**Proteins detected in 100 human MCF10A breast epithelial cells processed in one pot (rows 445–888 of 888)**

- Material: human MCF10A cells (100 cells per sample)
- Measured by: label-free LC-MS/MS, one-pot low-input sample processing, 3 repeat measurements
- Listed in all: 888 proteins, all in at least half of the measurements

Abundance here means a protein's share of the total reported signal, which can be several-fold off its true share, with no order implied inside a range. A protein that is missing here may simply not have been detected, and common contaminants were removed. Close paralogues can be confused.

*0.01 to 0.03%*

| gene | name |
| --- | --- |
| ACAA2 | 3-ketoacyl-CoA thiolase, mitochondrial |
| ACOT7 | Cytosolic acyl coenzyme A thioester hydrolase |
| ACSL3 | Fatty acid CoA ligase Acsl3 |
| ACTR2 | Actin-related protein 2 |
| ADIRF | Adipogenesis regulatory factor |
| ADSS2 | Adenylosuccinate synthetase isozyme 2 |
| ALDH18A1 | Delta-1-pyrroline-5-carboxylate synthase |
| ALDH9A1 | 4-trimethylaminobutyraldehyde dehydrogenase |
| ANXA4 | Annexin A4 |
| AP2B1 | AP-2 complex subunit beta |
| APEH | Acylamino-acid-releasing enzyme |
| APEX1 | DNA repair nuclease/redox regulator APEX1 |
| ARPC3 | Actin-related protein 2/3 complex subunit 3 |
| ATP5PD | ATP synthase peripheral stalk subunit d, mitochondrial |
| BCAP31 | B-cell receptor-associated protein 31 |
| BLVRA | Biliverdin reductase A |
| CAD | Multifunctional protein CAD |
| CAND1 | Cullin-associated NEDD8-dissociated protein 1 |
| CAPN2 | Calpain-2 catalytic subunit |
| CAPRIN1 | Caprin-1 |
| CAPZA2 | F-actin-capping protein subunit alpha-2 |
| CAST | Calpastatin |
| CBR1 | Carbonyl reductase [NADPH] 1 |
| CDC37 | Hsp90 co-chaperone Cdc37 |
| CDV3 | Protein CDV3 homolog |
| CKMT1A | Creatine kinase U-type, mitochondrial |
| CLIC4 | Chloride intracellular channel protein 4 |
| CLTB | Clathrin light chain B |
| CNDP2 | Cytosolic non-specific dipeptidase |
| CNN2 | Calponin-2 |
| COL17A1 | Collagen alpha-1(XVII) chain |
| COPB1 | Coatomer subunit beta |
| COPG1 | Coatomer subunit gamma-1 |
| COPZ1 | Coatomer subunit zeta-1 |
| CSTB | Cystatin-B |
| CTNND1 | Catenin delta-1 |
| CYB5R3 | NADH-cytochrome b5 reductase 3 |
| DBI | Acyl-CoA-binding protein |
| DDB1 | DNA damage-binding protein 1 |
| DDX5 | Probable ATP-dependent RNA helicase DDX5 |
| DDX6 | Probable ATP-dependent RNA helicase DDX6 |
| DEK | Protein DEK |
| DHX15 | ATP-dependent RNA helicase DHX15 |
| DKC1 | H/ACA ribonucleoprotein complex subunit DKC1 |
| DLAT | Dihydrolipoyllysine-residue acetyltransferase component of pyruvate dehydrogenase complex, mitochondrial |
| DLD | Dihydrolipoyl dehydrogenase, mitochondrial |
| DSG2 | Desmoglein-2 |
| DYNLRB1/DYNLRB2 | Dynein light chain roadblock-type 1 |
| ECI1 | Enoyl-CoA delta isomerase 1, mitochondrial |
| EHD2 | EH domain-containing protein 2 |
| EIF3C/EIF3CL | Eukaryotic translation initiation factor 3 subunit C |
| EIF3E | Eukaryotic translation initiation factor 3 subunit E |
| EIF3J | Eukaryotic translation initiation factor 3 subunit J |
| EIF4A3 | Eukaryotic initiation factor 4A-III |
| EIF6 | Eukaryotic translation initiation factor 6 |
| ELAVL1 | ELAV-like protein 1 |
| EPPK1 | Epiplakin |
| ERGIC1 | Endoplasmic reticulum-Golgi intermediate compartment protein 1 |
| ESYT1 | Extended synaptotagmin-1 |
| ETF1 | Eukaryotic peptide chain release factor subunit 1 |
| ETFB | Electron transfer flavoprotein subunit beta |
| FABP5 | Fatty acid-binding protein 5 |
| FBL | rRNA 2'-O-methyltransferase fibrillarin |
| FEN1 | Flap endonuclease 1 |
| G6PD | Glucose-6-phosphate 1-dehydrogenase |
| GART | Trifunctional purine biosynthetic protein adenosine-3 |
| GFPT1 | Glutamine--fructose-6-phosphate aminotransferase [isomerizing] 1 |
| GLRX3 | Glutaredoxin-3 |
| GNAI2 | Guanine nucleotide-binding protein G(i) subunit alpha-2 |
| GOT1 | Aspartate aminotransferase, cytoplasmic |
| GPD2 | Glycerol-3-phosphate dehydrogenase, mitochondrial |
| GRHPR | Glyoxylate reductase/hydroxypyruvate reductase |
| H1-10 | Histone H1.10 |
| HMGB1/HMGB1P1 | High mobility group protein B1 |
| HMGN2/HMGN3 | Non-histone chromosomal protein HMG-17 |
| HN1_HUMAN | Hematological and neurological expressed 1 protein |
| HNRNPAB | Heterogeneous nuclear ribonucleoprotein A/B |
| HNRNPH3 | Heterogeneous nuclear ribonucleoprotein H3 |
| HNRNPL | Heterogeneous nuclear ribonucleoprotein L |
| HNRNPUL2 | Heterogeneous nuclear ribonucleoprotein U-like protein 2 |
| HSD17B4 | Peroxisomal multifunctional enzyme type 2 |
| HSPA4L | Heat shock 70 kDa protein 4L |
| IDH1 | Isocitrate dehydrogenase [NADP] cytoplasmic |
| IDH3A | Isocitrate dehydrogenase [NAD] subunit alpha, mitochondrial |
| ITGA2 | Integrin alpha-2 |
| JPT2 | Jupiter microtubule associated homolog 2 |
| KHDRBS1 | KH domain-containing, RNA-binding, signal transduction-associated protein 1 |
| LARP1 | La-related protein 1 |
| LETM1 | Mitochondrial proton/calcium exchanger protein |
| LIMA1 | LIM domain and actin-binding protein 1 |
| LRRFIP1 | Leucine-rich repeat flightless-interacting protein 1 |
| LTA4H | Leukotriene A-4 hydrolase |
| LYPLA1 | Acyl-protein thioesterase 1 |
| MAPRE1 | Microtubule-associated protein RP/EB family member 1 |
| MARCKS | Myristoylated alanine-rich C-kinase substrate |
| MARS1 | Methionine--tRNA ligase, cytoplasmic |
| MAT2B | Methionine adenosyltransferase 2 subunit beta |
| MTDH | Protein LYRIC |
| MTHFD1L | Monofunctional C1-tetrahydrofolate synthase, mitochondrial |
| MTPN | Myotrophin |
| MVP | Major vault protein |
| MYDGF | Myeloid-derived growth factor |
| MYO1B | Unconventional myosin-Ib |
| MYO1C | Unconventional myosin-Ic |
| MYOF | Myoferlin |
| NAMPT | Nicotinamide phosphoribosyltransferase |
| NAP1L1 | Nucleosome assembly protein 1-like 1 |
| NARS1 | Asparagine--tRNA ligase, cytoplasmic |
| NASP | Nuclear autoantigenic sperm protein |
| NDUFS1 | NADH-ubiquinone oxidoreductase 75 kDa subunit, mitochondrial |
| NOP2 | 28S rRNA (cytosine(4447)-C(5))-methyltransferase |
| NOP58 | Nucleolar protein 58 |
| NQO1 | NAD(P)H dehydrogenase [quinone] 1 |
| NSFL1C | NSFL1 cofactor p47 |
| NUDC | Nuclear migration protein nudC |
| OAT | Ornithine aminotransferase, mitochondrial |
| OLA1 | Obg-like ATPase 1 |
| OTUB1 | Ubiquitin thioesterase OTUB1 |
| PAFAH1B2 | Platelet-activating factor acetylhydrolase IB subunit alpha2 |
| PAK2 | Serine/threonine-protein kinase PAK 2 |
| PALLD | Palladin |
| PCNA | Proliferating cell nuclear antigen |
| PCNP | PEST proteolytic signal-containing nuclear protein |
| PDAP1 | 28 kDa heat- and acid-stable phosphoprotein |
| PDCD5 | Programmed cell death protein 5 |
| PDCD6IP | Programmed cell death 6-interacting protein |
| PDHB | Pyruvate dehydrogenase E1 component subunit beta, mitochondrial |
| PDLIM1 | PDZ and LIM domain protein 1 |
| PDLIM5 | PDZ and LIM domain protein 5 |
| PDLIM7 | PDZ and LIM domain protein 7 |
| PFDN2 | Prefoldin subunit 2 |
| PGLS | 6-phosphogluconolactonase |
| PGM1 | Phosphoglucomutase-1 |
| PKP2 | Plakophilin-2 |
| PKP3 | Plakophilin-3 |
| PLOD2 | Procollagen-lysine,2-oxoglutarate 5-dioxygenase 2 |
| PLS3 | Plastin-3 |
| PPA1 | Inorganic pyrophosphatase |
| PPP1CA | Serine/threonine-protein phosphatase PP1-alpha catalytic subunit |
| PPP1R14B | Protein phosphatase 1 regulatory subunit 14B |
| PPP2CB/PPP2CA | Serine/threonine-protein phosphatase 2A catalytic subunit beta isoform |
| PPP2R1A | Serine/threonine-protein phosphatase 2A 65 kDa regulatory subunit A alpha isoform |
| PRDX4 | Peroxiredoxin-4 |
| PRMT5 | Protein arginine N-methyltransferase 5 |
| PRPF19 | Pre-mRNA-processing factor 19 |
| PRPF8 | Pre-mRNA-processing-splicing factor 8 |
| PSAT1 | Phosphoserine aminotransferase |
| PSMA3 | Proteasome subunit alpha type-3 |
| PSMB3 | Proteasome subunit beta type-3 |
| PSMB4 | Proteasome subunit beta type-4 |
| PSMB6 | Proteasome subunit beta type-6 |
| PSMC1 | 26S proteasome regulatory subunit 4 |
| PSMC5 | 26S proteasome regulatory subunit 8 |
| PSMD11 | 26S proteasome non-ATPase regulatory subunit 11 |
| PSMD3 | 26S proteasome non-ATPase regulatory subunit 3 |
| PSMD4 | 26S proteasome non-ATPase regulatory subunit 4 |
| PSMD6 | 26S proteasome non-ATPase regulatory subunit 6 |
| PSMD7 | 26S proteasome non-ATPase regulatory subunit 7 |
| PUF60 | Poly(U)-binding-splicing factor PUF60 |
| RAB14 | Ras-related protein Rab-14 |
| RAB2A/RAB2B | Ras-related protein Rab-2A |
| RAB5C | Ras-related protein Rab-5C |
| RAD23B | UV excision repair protein RAD23 homolog B |
| RALY | RNA-binding protein Raly |
| RAP1B/RAP1A/RAP1BL | Ras-related protein Rap-1b |
| RARS1 | Arginine--tRNA ligase, cytoplasmic |
| RBBP4 | Histone-binding protein RBBP4 |
| RBM14 | RNA-binding protein 14 |
| RCC1 | Regulator of chromosome condensation |
| RDX | Radixin |
| RNPEP | Aminopeptidase B |
| RPL10 | Large ribosomal subunit protein uL16 |
| RPL18A | Large ribosomal subunit protein eL20 |
| RPL22L1 | Ribosomal protein eL22-like |
| RPL38 | Large ribosomal subunit protein eL38 |
| RPS12 | Small ribosomal subunit protein eS12 |
| RPS21 | Small ribosomal subunit protein eS21 |
| RPS27 | Small ribosomal subunit protein eS27 |
| SARNP | SAP domain-containing ribonucleoprotein |
| SDHB | Succinate dehydrogenase [ubiquinone] iron-sulfur subunit, mitochondrial |
| SEC61B | Protein transport protein Sec61 subunit beta |
| SEPTIN11 | Septin-11 |
| SEPTIN7 | Septin-7 |
| SERPINB6 | Serpin B6 |
| SF3A1 | Splicing factor 3A subunit 1 |
| SF3A2 | Splicing factor 3A subunit 2 |
| SF3B1 | Splicing factor 3B subunit 1 |
| SF3B2 | Splicing factor 3B subunit 2 |
| SFXN1 | Sideroflexin-1 |
| SH3BGRL3 | SH3 domain-binding glutamic acid-rich-like protein 3 |
| SLC1A5 | Neutral amino acid transporter B(0) |
| SLC25A11 | Mitochondrial 2-oxoglutarate/malate carrier protein |
| SLIRP | SRA stem-loop-interacting RNA-binding protein, mitochondrial |
| SNRNP70 | U1 small nuclear ribonucleoprotein 70 kDa |
| SNRPA | U1 small nuclear ribonucleoprotein A |
| SNRPA1 | U2 small nuclear ribonucleoprotein A' |
| SNRPE | Small nuclear ribonucleoprotein E |
| SNU13 | NHP2-like protein 1 |
| SOD1 | Superoxide dismutase [Cu-Zn] |
| SOD2 | Superoxide dismutase [Mn], mitochondrial |
| SORD | Sorbitol dehydrogenase |
| SQSTM1 | Sequestosome-1 |
| SRM | Spermidine synthase |
| SRP14 | Signal recognition particle 14 kDa protein |
| SRP72 | Signal recognition particle subunit SRP72 |
| SRPRB | Signal recognition particle receptor subunit beta |
| SRSF4 | Serine/arginine-rich splicing factor 4 |
| SRSF7 | Serine/arginine-rich splicing factor 7 |
| SSB | Lupus La protein |
| SSR1 | Translocon-associated protein subunit alpha |
| SSR4 | Translocon-associated protein subunit delta |
| STRAP | Serine-threonine kinase receptor-associated protein |
| SUCLG2 | Succinate--CoA ligase [GDP-forming] subunit beta, mitochondrial |
| TARDBP | TAR DNA-binding protein 43 |
| THRAP3 | Thyroid hormone receptor-associated protein 3 |
| TMED10 | Transmembrane emp24 domain-containing protein 10 |
| TMEM43 | Transmembrane protein 43 |
| TMOD3 | Tropomodulin-3 |
| TMX1 | Thioredoxin-related transmembrane protein 1 |
| TNKS1BP1 | 182 kDa tankyrase-1-binding protein |
| TOMM22 | Mitochondrial import receptor subunit TOM22 homolog |
| TP53I3 | Quinone oxidoreductase PIG3 |
| TPD52L2 | Tumor protein D54 |
| TRA2B | Transformer-2 protein homolog beta |
| TUBB3 | Tubulin beta-3 chain |
| TWF1 | Twinfilin-1 |
| UAP1 | UDP-N-acetylhexosamine pyrophosphorylase |
| UBAP2L | Ubiquitin-associated protein 2-like |
| UBE2K | Ubiquitin-conjugating enzyme E2 K |
| UBE2V1 | Ubiquitin-conjugating enzyme E2 variant 1 |
| UGP2 | UTP--glucose-1-phosphate uridylyltransferase |
| UPF1 | Regulator of nonsense transcripts 1 |
| UQCRC2 | Cytochrome b-c1 complex subunit 2, mitochondrial |
| USO1 | General vesicular transport factor p115 |
| USP14 | Ubiquitin carboxyl-terminal hydrolase 14 |
| VAMP3/VAMP2 | Vesicle-associated membrane protein 3 |
| VAPB | Vesicle-associated membrane protein-associated protein B/C |
| VASP | Vasodilator-stimulated phosphoprotein |
| VAT1 | Synaptic vesicle membrane protein VAT-1 homolog |
| VPS35 | Vacuolar protein sorting-associated protein 35 |
| WARS1 | Tryptophan--tRNA ligase, cytoplasmic |
| XPO1 | Exportin-1 |
| YWHAH | 14-3-3 protein eta |

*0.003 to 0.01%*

| symbol | protein name |
| --- | --- |
| ABCF1 | ATP-binding cassette sub-family F member 1 |
| ACADM | Medium-chain specific acyl-CoA dehydrogenase, mitochondrial |
| ACAT2 | Acetyl-CoA acetyltransferase, cytosolic |
| ACBD3 | Golgi resident protein GCP60 |
| ACIN1 | Apoptotic chromatin condensation inducer in the nucleus |
| ADAR | Double-stranded RNA-specific adenosine deaminase |
| AIFM1 | Apoptosis-inducing factor 1, mitochondrial |
| ALDH1L2 | Mitochondrial 10-formyltetrahydrofolate dehydrogenase |
| ANXA11 | Annexin A11 |
| AP3B1 | AP-3 complex subunit beta-1 |
| AP3D1 | AP-3 complex subunit delta-1 |
| API5 | Apoptosis inhibitor 5 |
| APMAP | Adipocyte plasma membrane-associated protein |
| ARHGEF2 | Rho guanine nucleotide exchange factor 2 |
| ARPC2 | Actin-related protein 2/3 complex subunit 2 |
| ARPP19 | cAMP-regulated phosphoprotein 19 |
| ATP6V1A | V-type proton ATPase catalytic subunit A |
| BCLAF1 | Bcl-2-associated transcription factor 1 |
| BOP1 | Ribosome biogenesis protein BOP1 |
| BPNT1 | 3'(2'),5'-bisphosphate nucleotidase 1 |
| CAT | Catalase |
| CCAR2 | Cell cycle and apoptosis regulator protein 2 |
| CEP170 | Centrosomal protein of 170 kDa |
| CHCHD3 | MICOS complex subunit MIC19 |
| CHMP2A | Charged multivesicular body protein 2a |
| COPE | Coatomer subunit epsilon |
| COX20 | Cytochrome c oxidase assembly protein COX20, mitochondrial |
| CPNE3 | Copine-3 |
| CSDE1 | Cold shock domain-containing protein E1 |
| CTPS1 | CTP synthase 1 |
| CYFIP1/CYFIP2 | Cytoplasmic FMR1-interacting protein 1 |
| DAD1 | Dolichyl-diphosphooligosaccharide--protein glycosyltransferase subunit DAD1 |
| DAZAP1 | DAZ-associated protein 1 |
| DCTN1 | Dynactin subunit 1 |
| DDX1 | ATP-dependent RNA helicase DDX1 |
| DIAPH1 | Protein diaphanous homolog 1 |
| DNAJC3 | DnaJ homolog subfamily C member 3 |
| DNM1L | Dynamin-1-like protein |
| DPP3 | Dipeptidyl peptidase 3 |
| DTD1 | D-aminoacyl-tRNA deacylase 1 |
| ECH1 | Delta(3,5)-Delta(2,4)-dienoyl-CoA isomerase, mitochondrial |
| EEF1E1 | Eukaryotic translation elongation factor 1 epsilon-1 |
| EFHD2 | EF-hand domain-containing protein D2 |
| EHD4 | EH domain-containing protein 4 |
| EIF2S2 | Eukaryotic translation initiation factor 2 subunit 2 |
| EIF3G | Eukaryotic translation initiation factor 3 subunit G |
| EIF3I | Eukaryotic translation initiation factor 3 subunit I |
| EIF4G2 | Eukaryotic translation initiation factor 4 gamma 2 |
| EIF5B | Eukaryotic translation initiation factor 5B |
| ENAH | Protein enabled homolog |
| ERLIN1 | Erlin-1 |
| ETFA | Electron transfer flavoprotein subunit alpha, mitochondrial |
| ETHE1 | Persulfide dioxygenase ETHE1, mitochondrial |
| FA49B_HUMAN | Protein FAM49B |
| FAM120A | Constitutive coactivator of PPAR-gamma-like protein 1 |
| FARSB | Phenylalanine--tRNA ligase beta subunit |
| FLII | Protein flightless-1 homolog |
| FXR1 | RNA-binding protein FXR1 |
| GATAD2B | Transcriptional repressor p66-beta |
| GCN1 | Stalled ribosome sensor GCN1 |
| GLS | Glutaminase kidney isoform, mitochondrial |
| GMFB/GMFG | Glia maturation factor beta |
| GNAS | Guanine nucleotide-binding protein G(s) subunit alpha isoforms short |
| GPS1 | COP9 signalosome complex subunit 1 |
| GPX1 | Glutathione peroxidase 1 |
| GSPT1 | Eukaryotic peptide chain release factor GTP-binding subunit ERF3A |
| GSS | Glutathione synthetase |
| GSTO1 | Glutathione S-transferase omega-1 |
| H1-0 | Histone H1.0 |
| HMGA2 | High mobility group protein HMGI-C |
| HMGN1 | Non-histone chromosomal protein HMG-14 |
| HMOX2 | Heme oxygenase 2 |
| HNRNPUL1 | Heterogeneous nuclear ribonucleoprotein U-like protein 1 |
| HP1BP3 | Heterochromatin protein 1-binding protein 3 |
| IDI1 | Isopentenyl-diphosphate Delta-isomerase 1 |
| IFI16 | Gamma-interferon-inducible protein 16 |
| IGF2BP2 | Insulin-like growth factor 2 mRNA-binding protein 2 |
| IMPDH1 | Inosine-5'-monophosphate dehydrogenase 1 |
| LAP3 | Cytosol aminopeptidase |
| LSM12 | Protein LSM12 |
| LUC7L2 | Putative RNA-binding protein Luc7-like 2 |
| LYZ | Lysozyme C |
| MACF1 | Microtubule-actin cross-linking factor 1, isoforms 1/2/3/4/5 |
| MCM2 | DNA replication licensing factor MCM2 |
| MCM5 | DNA replication licensing factor MCM5 |
| ME2 | NAD-dependent malic enzyme, mitochondrial |
| MISP | Mitotic interactor and substrate of PLK1 |
| MLEC | Malectin |
| MYBBP1A | Myb-binding protein 1A |
| NANS | N-acetylneuraminate-9-phosphate synthase |
| NDUFS3 | NADH dehydrogenase [ubiquinone] iron-sulfur protein 3, mitochondrial |
| NENF | Neudesin |
| NHERF1 | Na(+)/H(+) exchange regulatory cofactor NHE-RF1 |
| NIT2 | Omega-amidase NIT2 |
| NOG1_HUMAN | Nucleolar GTP-binding protein 1 |
| NOMO1/NOMO3/NOMO2 | BOS complex subunit NOMO1 |
| NOP56 | Nucleolar protein 56 |
| NPEPPS/NPEPPSL1 | Puromycin-sensitive aminopeptidase |
| NUDT5 | ADP-sugar pyrophosphatase |
| NUMA1 | Nuclear mitotic apparatus protein 1 |
| OGDH/OGDHL | 2-oxoglutarate dehydrogenase complex component E1 |
| P4HA2 | Prolyl 4-hydroxylase subunit alpha-2 |
| PAWR | PRKC apoptosis WT1 regulator protein |
| PGM2 | Phosphopentomutase |
| PITPNB | Phosphatidylinositol transfer protein beta isoform |
| PNN | Pinin |
| PPM1G | Protein phosphatase 1G |
| PPP1R13L | RelA-associated inhibitor |
| PPP2R2A | Serine/threonine-protein phosphatase 2A 55 kDa regulatory subunit B alpha isoform |
| PRMT1/PRMT8 | Protein arginine N-methyltransferase 1 |
| PRRC2C | Protein PRRC2C |
| PSIP1 | PC4 and SFRS1-interacting protein |
| PSMB1 | Proteasome subunit beta type-1 |
| PSMC2 | 26S proteasome regulatory subunit 7 |
| PSMD1 | 26S proteasome non-ATPase regulatory subunit 1 |
| PSMD12 | 26S proteasome non-ATPase regulatory subunit 12 |
| PSMD13 | 26S proteasome non-ATPase regulatory subunit 13 |
| PSPC1 | Paraspeckle component 1 |
| PTGES2 | Prostaglandin E synthase 2 |
| PYM1 | Partner of Y14 and mago |
| RAB1A | Ras-related protein Rab-1A |
| RAB8A | Ras-related protein Rab-8A |
| RALA/RALB | Ras-related protein Ral-A |
| RANGAP1 | Ran GTPase-activating protein 1 |
| RBM25 | RNA-binding protein 25 |
| RBM39 | RNA-binding protein 39 |
| RCN2 | Reticulocalbin-2 |
| REXO2 | Oligoribonuclease, mitochondrial |
| RPL36 | Large ribosomal subunit protein eL36 |
| RRAS2/RRAS | Ras-related protein R-Ras2 |
| RRP9 | U3 small nucleolar RNA-interacting protein 2 |
| RTCB | RNA-splicing ligase RtcB homolog |
| S100A9 | Protein S100-A9 |
| SAE1 | SUMO-activating enzyme subunit 1 |
| SAFB/SAFB2 | Scaffold attachment factor B1 |
| SARG | Specifically androgen-regulated gene protein |
| SART1 | U4/U6.U5 tri-snRNP-associated protein 1 |
| SART3 | Spliceosome associated factor 3, U4/U6 recycling protein |
| SDHA | Succinate dehydrogenase [ubiquinone] flavoprotein subunit, mitochondrial |
| SDPR_HUMAN | Serum deprivation-response protein |
| SEC23A | Protein transport protein Sec23A |
| SEPTIN8 | Septin-8 |
| SF1 | Splicing factor 1 |
| SFXN3 | Sideroflexin-3 |
| SLC16A1 | Monocarboxylate transporter 1 |
| SLC25A1 | Tricarboxylate transport protein, mitochondrial |
| SLK | STE20-like serine/threonine-protein kinase |
| SNRNP200 | U5 small nuclear ribonucleoprotein 200 kDa helicase |
| SNRPF | Small nuclear ribonucleoprotein F |
| SNX2 | Sorting nexin-2 |
| SRRM1 | Serine/arginine repetitive matrix protein 1 |
| SRRT | Serrate RNA effector molecule homolog |
| SRSF6 | Serine/arginine-rich splicing factor 6 |
| SRSF9 | Serine/arginine-rich splicing factor 9 |
| STK24/STK26/STK25 | Serine/threonine-protein kinase 24 |
| SUB1 | Activated RNA polymerase II transcriptional coactivator p15 |
| SUGT1 | Protein SGT1 homolog |
| TAGLN | Transgelin |
| TBCB | Tubulin-folding cofactor B |
| TCEA1 | Transcription elongation factor A protein 1 |
| TFG | Protein TFG |
| TMED9 | Transmembrane emp24 domain-containing protein 9 |
| TMEM165 | Putative divalent cation/proton antiporter TMEM165 |
| TOP1 | DNA topoisomerase 1 |
| TOR1AIP1 | Torsin-1A-interacting protein 1 |
| TPT1 | Translationally-controlled tumor protein |
| TRIM25 | E3 ubiquitin/ISG15 ligase TRIM25 |
| TXNL1 | Thioredoxin-like protein 1 |
| UBQLN1 | Ubiquilin-1 |
| UCHL3 | Ubiquitin carboxyl-terminal hydrolase isozyme L3 |
| UGDH | UDP-glucose 6-dehydrogenase |
| UGGT1 | UDP-glucose:glycoprotein glucosyltransferase 1 |
| USMG5_HUMAN | Up-regulated during skeletal muscle growth protein 5 |
| USP7 | Ubiquitin carboxyl-terminal hydrolase 7 |
| VPS26A | Vacuolar protein sorting-associated protein 26A |
| VPS29 | Vacuolar protein sorting-associated protein 29 |
| XRN2 | 5'-3' exoribonuclease 2 |

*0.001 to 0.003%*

| gene | protein |
| --- | --- |
| AGFG1 | Arf-GAP domain and FG repeat-containing protein 1 |
| AIM1_HUMAN | Absent in melanoma 1 protein |
| ATP2B1/ATP2B3/ATP2B4/… | Plasma membrane calcium-transporting ATPase 1 |
| CD44 | CD44 antigen |
| CHD4 | Chromodomain-helicase-DNA-binding protein 4 |
| CIRBP | Cold-inducible RNA-binding protein |
| CWC15 | Spliceosome-associated protein CWC15 homolog |
| DIABLO | Diablo IAP-binding mitochondrial protein |
| DYNC1LI1 | Cytoplasmic dynein 1 light intermediate chain 1 |
| HDDC2 | 5'-deoxynucleotidase HDDC2 |
| HEBP1 | Heme-binding protein 1 |
| IMPA1 | Inositol monophosphatase 1 |
| LSM6 | U6 snRNA-associated Sm-like protein LSm6 |
| LUC7L3 | Luc7-like protein 3 |
| MAVS | Mitochondrial antiviral-signaling protein |
| PGRMC2 | Membrane-associated progesterone receptor component 2 |
| PICALM | Phosphatidylinositol-binding clathrin assembly protein |
| PRKAR2A | cAMP-dependent protein kinase type II-alpha regulatory subunit |
| SLC16A3 | Monocarboxylate transporter 4 |
| SLTM | SAFB-like transcription modulator |
| SMARCA5 | SWI/SNF-related matrix-associated actin-dependent regulator of chromatin subfamily A member 5 |
| STT3A | Dolichyl-diphosphooligosaccharide--protein glycosyltransferase subunit STT3A |
| YTHDF2 | YTH domain-containing family protein 2 |
| YTHDF3/YTHDF1 | YTH domain-containing family protein 3 |